== Uncharacterized protein (CTHT_0054380) in Chaetomium thermophilum ==

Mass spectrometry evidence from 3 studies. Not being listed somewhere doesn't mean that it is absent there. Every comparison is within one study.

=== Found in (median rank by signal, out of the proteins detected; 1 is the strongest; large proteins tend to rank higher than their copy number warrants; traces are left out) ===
- mycelium [no. 1800 of 3700 (1 study)]
- cultured cells [no. 2700 of 5000 (1 study)]

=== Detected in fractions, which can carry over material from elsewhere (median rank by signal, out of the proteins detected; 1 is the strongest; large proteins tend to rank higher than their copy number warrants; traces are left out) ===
- cultured cells, high-molecular-weight SEC fractions [no. 880 of 3000 (1 study)]